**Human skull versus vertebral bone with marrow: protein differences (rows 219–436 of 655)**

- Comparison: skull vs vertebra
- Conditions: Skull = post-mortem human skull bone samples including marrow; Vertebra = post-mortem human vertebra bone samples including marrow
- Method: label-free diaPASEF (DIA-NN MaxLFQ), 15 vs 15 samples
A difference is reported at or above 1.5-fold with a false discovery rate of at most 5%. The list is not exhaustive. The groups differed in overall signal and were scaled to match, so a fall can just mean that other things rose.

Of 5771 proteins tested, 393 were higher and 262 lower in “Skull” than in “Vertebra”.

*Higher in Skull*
- PROS1 – Vitamin K-dependent protein S [2.3-fold, 14/15 agree]
- AK6 – Adenylate kinase isoenzyme 6 [2.3-fold, 5/5 agree]
- PODXL – Podocalyxin [2.3-fold, 13/15 agree]
- WBP11 – WW domain-binding protein 11 [2.3-fold, 10/11 agree]
- MXRA7 – Matrix-remodeling-associated protein 7 [2.3-fold, 12/13 agree]
- CST3 – Cystatin-C [2.3-fold, 15/15 agree]
- C1QC – Complement C1q subcomponent subunit C [2.2-fold, 11/13 agree]
- CAV1 – Caveolin-1 [2.2-fold, 14/15 agree]
- IGFBP3 – Insulin-like growth factor-binding protein 3 [2.2-fold, 10/11 agree]
- IGHV2-70D – Immunoglobulin heavy variable 2-70D [2.2-fold, 11/12 agree]
- ENGASE – Cytosolic endo-beta-N-acetylglucosaminidase [2.2-fold, 11/11 agree]
- WDR17 – WD repeat-containing protein 17 [2.2-fold, 6/6 agree]
- C4BPB – C4b-binding protein beta chain [2.2-fold, 11/11 agree]
- EMILIN1 – EMILIN-1 [2.2-fold, 15/15 agree]
- GTF2IRD2 – General transcription factor II-I repeat domain-containing protein 2A [2.2-fold, 10/10 agree]
- ITPRIP – Inositol 1,4,5-trisphosphate receptor-interacting protein [2.2-fold, 7/7 agree]
- TPBG – Trophoblast glycoprotein [2.2-fold, 12/14 agree]
- SPNS3 – Protein spinster homolog 3 [2.2-fold, 5/5 agree]
- AHNAK – Neuroblast differentiation-associated protein AHNAK [2.2-fold, 14/15 agree]
- SYNPO2 – Synaptopodin-2 [2.2-fold, 15/15 agree]
- LUM – Lumican [2.2-fold, 15/15 agree]
- CPB2 – Carboxypeptidase B2 [2.1-fold, 15/15 agree]
- C9orf40 – Uncharacterized protein C9orf40 [2.1-fold, 12/14 agree]
- PALM – Paralemmin-1 [2.1-fold, 12/13 agree]
- DPYSL4 – Dihydropyrimidinase-related protein 4 [2.1-fold, 15/15 agree]
- CAMKK2 – Calcium/calmodulin-dependent protein kinase kinase 2 [2.1-fold, 14/14 agree]
- CAVIN1 – Caveolae-associated protein 1 [2.1-fold, 14/15 agree]
- LMO7 – LIM domain only protein 7 [2.1-fold, 14/15 agree]
- SARM1 – NAD(+) hydrolase SARM1 [2.1-fold, 10/11 agree]
- CYBRD1 – Plasma membrane ascorbate-dependent reductase CYBRD1 [2.1-fold, 12/15 agree]
- TINAGL1 – Tubulointerstitial nephritis antigen-like [2.1-fold, 14/15 agree]
- COLEC12 – Collectin-12 [2.1-fold, 7/7 agree]
- PHOSPHO1 – Phosphoethanolamine/phosphocholine phosphatase [2.1-fold, 13/14 agree]
- HSPG2 – Basement membrane-specific heparan sulfate proteoglycan core protein [2.1-fold, 15/15 agree]
- INCENP – Inner centromere protein [2.1-fold, 14/15 agree]
- SEPTIN11 – Septin-11 [2.1-fold, 13/15 agree]
- MRPL22 – Large ribosomal subunit protein uL22m [2.1-fold, 14/14 agree]
- C9 – Complement component C9 [2.1-fold, 13/15 agree]
- EPB42 – Protein 4.2 [2.1-fold, 14/15 agree]
- RCN3 – Reticulocalbin-3 [2.1-fold, 14/15 agree]
- TNC – Tenascin [2.1-fold, 14/15 agree]
- EPPK1/PLEC – Epiplakin [2.1-fold, 13/15 agree]
- MGST3 – Glutathione S-transferase 3, mitochondrial [2.1-fold, 14/14 agree]
- ATP1B1 – Sodium/potassium-transporting ATPase subunit beta-1 [2.1-fold, 14/15 agree]
- ENPP1 – Ectonucleotide pyrophosphatase/phosphodiesterase family member 1 [2.1-fold, 8/9 agree]
- C8B – Complement component C8 beta chain [2.1-fold, 13/15 agree]
- CD9 – CD9 antigen [2-fold, 13/15 agree]
- LAMA5 – Laminin subunit alpha-5 [2-fold, 14/14 agree]
- VWA1 – von Willebrand factor A domain-containing protein 1 [2-fold, 13/14 agree]
- MAP2 – Microtubule-associated protein 2 [2-fold, 8/8 agree]
- KCTD12 – BTB/POZ domain-containing protein KCTD12 [2-fold, 14/15 agree]
- ANG – Angiogenin [2-fold, 11/13 agree]
- APOH – Beta-2-glycoprotein 1 [2-fold, 12/15 agree]
- MYO6 – Unconventional myosin-VI [2-fold, 13/14 agree]
- PSMB5 – Proteasome subunit beta type-5 [2-fold, 15/15 agree]
- ACTG2/ACTA1 – Actin, gamma-enteric smooth muscle [2-fold, 15/15 agree]
- PLIN1 – Perilipin-1 [2-fold, 11/15 agree]
- PGM5 – Phosphoglucomutase-like protein 5 [2-fold, 12/12 agree]
- ANXA2 – Annexin A2 [2-fold, 15/15 agree]
- PLOD2 – Procollagen-lysine,2-oxoglutarate 5-dioxygenase 2 [2-fold, 9/9 agree]
- SPARC – SPARC [2-fold, 13/15 agree]
- S100A16 – Protein S100-A16 [2-fold, 14/14 agree]
- PLCD1 – 1-phosphatidylinositol 4,5-bisphosphate phosphodiesterase delta-1 [2-fold, 14/15 agree]
- ITIH2 – Inter-alpha-trypsin inhibitor heavy chain H2 [2-fold, 12/15 agree]
- BRD10 – Uncharacterized bromodomain-containing protein 10 [2-fold, 14/15 agree]
- CAV2 – Caveolin-2 [2-fold, 7/8 agree]
- PPL – Periplakin [2-fold, 14/15 agree]
- CFI – Complement factor I [2-fold, 11/15 agree]
- SORBS2 – Sorbin and SH3 domain-containing protein 2 [2-fold, 13/13 agree]
- RHCE/RHD – Blood group Rh(CE) polypeptide [2-fold, 14/15 agree]
- SLC25A21 – Mitochondrial 2-oxodicarboxylate carrier [1.9-fold, 9/9 agree]
- CLPTM1 – Putative lipid scramblase CLPTM1 [1.9-fold, 7/8 agree]
- C1QB – Complement C1q subcomponent subunit B [1.9-fold, 12/15 agree]
- SENP2 – Sentrin-specific protease 2 [1.9-fold, 12/12 agree]
- CNTRL – Centriolin [1.9-fold, 13/14 agree]
- BRAF – Serine/threonine-protein kinase B-raf [1.9-fold, 5/5 agree]
- ITIH1 – Inter-alpha-trypsin inhibitor heavy chain H1 [1.9-fold, 14/15 agree]
- PTPRG – Receptor-type tyrosine-protein phosphatase gamma [1.9-fold, 15/15 agree]
- VCAN – Versican core protein [1.9-fold, 14/15 agree]
- COL14A1 – Collagen alpha-1(XIV) chain [1.9-fold, 14/15 agree]
- SYNJ1 – Synaptojanin-1 [1.9-fold, 6/6 agree]
- PALD1 – Paladin [1.9-fold, 11/11 agree]
- AKAP12 – A-kinase anchor protein 12 [1.9-fold, 11/11 agree]
- SERINC1 – Serine incorporator 1 [1.9-fold, 4/4 agree]
- PLVAP – Plasmalemma vesicle-associated protein [1.9-fold, 10/12 agree]
- MAPKAP1 – Target of rapamycin complex 2 subunit MAPKAP1 [1.9-fold, 3/3 agree]
- AOC2/AOC3 – Amine oxidase [copper-containing] 2 [1.9-fold, 14/15 agree]
- SLC2A1 – Solute carrier family 2, facilitated glucose transporter member 1 [1.9-fold, 14/15 agree]
- POLG – DNA polymerase subunit gamma-1 [1.9-fold, 12/13 agree]
- CFL2 – Cofilin-2 [1.9-fold, 12/12 agree]
- STARD3 – StAR-related lipid transfer protein 3 [1.9-fold, 7/7 agree]
- SYNM – Synemin [1.9-fold, 14/14 agree]
- AGAP3 – Arf-GAP with GTPase, ANK repeat and PH domain-containing protein 3 [1.9-fold, 12/12 agree]
- PON1 – Serum paraoxonase/arylesterase 1 [1.9-fold, 11/15 agree]
- BPGM – Bisphosphoglycerate mutase [1.9-fold, 12/15 agree]
- NHERF2 – Na(+)/H(+) exchange regulatory cofactor NHE-RF2 [1.9-fold, 14/15 agree]
- LAIR1 – Leukocyte-associated immunoglobulin-like receptor 1 [1.9-fold, 11/13 agree]
- COL4A2 – Collagen alpha-2(IV) chain [1.9-fold, 13/15 agree]
- GSTM3 – Glutathione S-transferase Mu 3 [1.9-fold, 15/15 agree]
- CKAP2 – Cytoskeleton-associated protein 2 [1.8-fold, 12/15 agree]
- P4HA1 – Prolyl 4-hydroxylase subunit alpha-1 [1.8-fold, 13/15 agree]
- CLEC12A – C-type lectin domain family 12 member A [1.8-fold, 12/14 agree]
- SUN1 – SUN domain-containing protein 1 [1.8-fold, 13/15 agree]
- TGFB1 – Transforming growth factor beta-1 proprotein [1.8-fold, 14/15 agree]
- THY1 – Thy-1 membrane glycoprotein [1.8-fold, 14/15 agree]
- KLKB1 – Plasma kallikrein [1.8-fold, 14/15 agree]
- ADGRV1 – Adhesion G-protein coupled receptor V1 [1.8-fold, 13/15 agree]
- PIGR – Polymeric immunoglobulin receptor [1.8-fold, 8/8 agree]
- DOCK1 – Dedicator of cytokinesis protein 1 [1.8-fold, 10/11 agree]

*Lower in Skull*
- SRCAP – Helicase SRCAP [1.8-fold, 14/15 agree]
- PTBP2 – Polypyrimidine tract-binding protein 2 [1.8-fold, 15/15 agree]
- UBE2I – SUMO-conjugating enzyme UBC9 [1.8-fold, 15/15 agree]
- SLC4A1AP – Kanadaptin [1.8-fold, 12/13 agree]
- TCEAL9 – Transcription elongation factor A protein-like 9 [1.8-fold, 12/15 agree]
- ELOC – Elongin-C [1.8-fold, 15/15 agree]
- GLE1 – mRNA export factor GLE1 [1.7-fold, 6/8 agree]
- MAPK14 – Mitogen-activated protein kinase 14 [1.7-fold, 15/15 agree]
- SH2D3C – SH2 domain-containing protein 3C [1.7-fold, 8/10 agree]
- STK26 – Serine/threonine-protein kinase 26 [1.7-fold, 10/12 agree]
- NCF4 – Neutrophil cytosol factor 4 [1.7-fold, 12/14 agree]
- GPI – Glucose-6-phosphate isomerase [1.7-fold, 14/15 agree]
- ENO1 – Alpha-enolase [1.7-fold, 15/15 agree]
- B4GALT5 – Beta-1,4-galactosyltransferase 5 [1.7-fold, 14/15 agree]
- DOK3 – Docking protein 3 [1.7-fold, 13/13 agree]
- AKR1E2 – 1,5-anhydro-D-fructose reductase [1.7-fold, 12/12 agree]
- RPL12 – Large ribosomal subunit protein uL11 [1.7-fold, 14/15 agree]
- OSTF1 – Osteoclast-stimulating factor 1 [1.7-fold, 14/15 agree]
- COG6 – Conserved oligomeric Golgi complex subunit 6 [1.7-fold, 10/11 agree]
- SCP2 – Sterol carrier protein 2 [1.7-fold, 12/15 agree]
- CISD2 – CDGSH iron-sulfur domain-containing protein 2 [1.7-fold, 13/15 agree]
- PABPC1/PABPC3 – Polyadenylate-binding protein 1 [1.7-fold, 13/15 agree]
- RAB3D – Ras-related protein Rab-3D [1.7-fold, 13/15 agree]
- AP5Z1 – AP-5 complex subunit zeta-1 [1.7-fold, 8/9 agree]
- CLUH – Clustered mitochondria protein homolog [1.7-fold, 14/15 agree]
- LYST – Lysosomal-trafficking regulator [1.7-fold, 10/10 agree]
- ARHGEF1 – Rho guanine nucleotide exchange factor 1 [1.7-fold, 13/15 agree]
- TES – Testin [1.7-fold, 12/13 agree]
- NUB1 – NEDD8 ultimate buster 1 [1.7-fold, 13/13 agree]
- ABRACL – Costars family protein ABRACL [1.7-fold, 15/15 agree]
- RUFY2 – RUN and FYVE domain-containing protein 2 [1.7-fold, 7/7 agree]
- HNRNPF – Heterogeneous nuclear ribonucleoprotein F [1.7-fold, 15/15 agree]
- ARPC3 – Actin-related protein 2/3 complex subunit 3 [1.7-fold, 15/15 agree]
- TPRKB – EKC/KEOPS complex subunit TPRKB [1.7-fold, 11/12 agree]
- RAB27A – Ras-related protein Rab-27A [1.7-fold, 14/15 agree]
- SEC61G – Protein transport protein Sec61 subunit gamma [1.7-fold, 15/15 agree]
- IKZF1 – DNA-binding protein Ikaros [1.7-fold, 6/6 agree]
- FEN1 – Flap endonuclease 1 [1.7-fold, 13/15 agree]
- GRN – Progranulin [1.7-fold, 13/13 agree]
- EIF3M – Eukaryotic translation initiation factor 3 subunit M [1.7-fold, 14/15 agree]
- PHF5A – PHD finger-like domain-containing protein 5A [1.7-fold, 10/13 agree]
- MCAT – Malonyl-CoA-acyl carrier protein transacylase, mitochondrial [1.7-fold, 10/10 agree]
- SAP30BP – SAP30-binding protein [1.7-fold, 9/9 agree]
- RP2 – Protein XRP2 [1.7-fold, 15/15 agree]
- ACTN3 – Alpha-actinin-3 [1.7-fold, 11/12 agree]
- ARHGAP25 – Rho GTPase-activating protein 25 [1.7-fold, 12/14 agree]
- PPID – Peptidyl-prolyl cis-trans isomerase D [1.7-fold, 14/15 agree]
- NCF2 – Neutrophil cytosol factor 2 [1.7-fold, 13/15 agree]
- ZYX – Zyxin [1.7-fold, 14/15 agree]
- RPL22 – Large ribosomal subunit protein eL22 [1.7-fold, 13/15 agree]
- GNG5 – Guanine nucleotide-binding protein G(I)/G(S)/G(O) subunit gamma-5 [1.7-fold, 9/12 agree]
- NOSIP – Nitric oxide synthase-interacting protein [1.7-fold, 6/6 agree]
- IGFBP7 – Insulin-like growth factor-binding protein 7 [1.7-fold, 11/14 agree]
- GPNMB – Transmembrane glycoprotein NMB [1.7-fold, 15/15 agree]
- CDC42 – Cell division control protein 42 homolog [1.6-fold, 15/15 agree]
- SAAL1 – Protein SAAL1 [1.6-fold, 8/10 agree]
- GSDMD – Gasdermin-D [1.6-fold, 14/15 agree]
- RPL8 – Large ribosomal subunit protein uL2 [1.6-fold, 11/15 agree]
- TOR1AIP1 – Torsin-1A-interacting protein 1 [1.6-fold, 13/15 agree]
- ASF1A – Histone chaperone ASF1A [1.6-fold, 9/10 agree]
- SERPINB1 – Leukocyte elastase inhibitor [1.6-fold, 12/15 agree]
- RPL10A – Large ribosomal subunit protein uL1 [1.6-fold, 15/15 agree]
- RPL23 – Large ribosomal subunit protein uL14 [1.6-fold, 14/15 agree]
- LAMTOR5 – Ragulator complex protein LAMTOR5 [1.6-fold, 14/15 agree]
- VCPIP1 – Deubiquitinating protein VCPIP1 [1.6-fold, 8/8 agree]
- TXNDC12 – Thioredoxin domain-containing protein 12 [1.6-fold, 15/15 agree]
- PCBP2 – Poly(rC)-binding protein 2 [1.6-fold, 14/15 agree]
- RTN1 – Reticulon-1 [1.6-fold, 11/15 agree]
- QPCT – Glutaminyl-peptide cyclotransferase [1.6-fold, 11/12 agree]
- RNF130 – E3 ubiquitin-protein ligase RNF130 [1.6-fold, 12/14 agree]
- PTPN6 – Tyrosine-protein phosphatase non-receptor type 6 [1.6-fold, 13/15 agree]
- NMT1 – Glycylpeptide N-tetradecanoyltransferase 1 [1.6-fold, 13/13 agree]
- UNC13D – Protein unc-13 homolog D [1.6-fold, 13/14 agree]
- ARSB – Arylsulfatase B [1.6-fold, 14/15 agree]
- NAP1L1 – Nucleosome assembly protein 1-like 1 [1.6-fold, 14/15 agree]
- EFHD2 – EF-hand domain-containing protein D2 [1.6-fold, 13/15 agree]
- MPO – Myeloperoxidase [1.6-fold, 11/15 agree]
- G3BP1 – Ras GTPase-activating protein-binding protein 1 [1.6-fold, 15/15 agree]
- LSM3 – U6 snRNA-associated Sm-like protein LSm3 [1.6-fold, 14/15 agree]
- MBNL1 – Muscleblind-like protein 1 [1.6-fold, 13/14 agree]
- CTNNBL1 – Beta-catenin-like protein 1 [1.6-fold, 14/15 agree]
- BABAM1 – BRISC and BRCA1-A complex member 1 [1.6-fold, 8/9 agree]
- RAB32 – Ras-related protein Rab-32 [1.6-fold, 15/15 agree]
- ANP32A – Acidic leucine-rich nuclear phosphoprotein 32 family member A [1.6-fold, 14/15 agree]
- ASAH1 – Acid ceramidase [1.6-fold, 12/15 agree]
- UHRF1 – E3 ubiquitin-protein ligase UHRF1 [1.6-fold, 11/11 agree]
- TIA1 – Cytotoxic granule associated RNA binding protein TIA1 [1.6-fold, 10/10 agree]
- GRB2 – Growth factor receptor-bound protein 2 [1.6-fold, 15/15 agree]
- CAP1 – Adenylyl cyclase-associated protein 1 [1.6-fold, 15/15 agree]
- RPS27/RPS27L – Small ribosomal subunit protein eS27 [1.6-fold, 14/15 agree]
- RAB3A – Ras-related protein Rab-3A [1.6-fold, 10/14 agree]
- PGD – 6-phosphogluconate dehydrogenase, decarboxylating [1.6-fold, 15/15 agree]
- PDIA6 – Protein disulfide-isomerase A6 [1.6-fold, 13/15 agree]
- RENBP – N-acylglucosamine 2-epimerase [1.6-fold, 12/13 agree]
- DNAAF5 – Dynein axonemal assembly factor 5 [1.6-fold, 10/11 agree]
- LIG3 – DNA ligase 3 [1.6-fold, 14/14 agree]
- LAMTOR1 – Ragulator complex protein LAMTOR1 [1.6-fold, 13/15 agree]
- VPS33A – Vacuolar protein sorting-associated protein 33A [1.6-fold, 13/14 agree]
- Mgu – Uroporphyrinogen-III synthase [1.6-fold, 13/15 agree]
- VEZT – Vezatin [1.6-fold, 9/9 agree]
- NAGK – N-acetyl-D-glucosamine kinase [1.6-fold, 15/15 agree]
- STAT5B – Signal transducer and activator of transcription 5B [1.6-fold, 13/14 agree]
- FGD3 – FYVE, RhoGEF and PH domain-containing protein 3 [1.6-fold, 11/12 agree]
- RPL10 – Large ribosomal subunit protein uL16 [1.6-fold, 12/15 agree]
- SYTL4 – Synaptotagmin-like protein 4 [1.6-fold, 12/14 agree]
- PTBP1 – Polypyrimidine tract-binding protein 1 [1.6-fold, 14/15 agree]
- GAPDH – Glyceraldehyde-3-phosphate dehydrogenase [1.6-fold, 14/15 agree]
- ZC3H15 – Zinc finger CCCH domain-containing protein 15 [1.6-fold, 10/12 agree]
- EWSR1 – RNA-binding protein EWS [1.6-fold, 12/15 agree]